TBC1 domain family member 9B (TBC1D9B), Sus scrofa [A0A287B5J0]

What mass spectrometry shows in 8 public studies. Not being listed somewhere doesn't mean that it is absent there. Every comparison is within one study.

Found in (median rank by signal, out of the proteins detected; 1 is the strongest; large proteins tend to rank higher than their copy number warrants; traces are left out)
- pancreas [#2300 of 6900 (1 study)]
- pituitary gland [#2200 of 6400 (1 study)]
- jejunum [#2200 of 3500 (1 study)]
- endometrium [#2900 of 5100 (1 study)]
- granulosa cells [#2800 of 4300 (1 study)]
- liver [#3500 of 5600 (1 study)]
- left atrium [#3500 of 5200 (1 study)]
- pancreatic ductal organoids [#4400 of 8300 (1 study)]
- right ventricle [#3500 of 5000 (1 study)]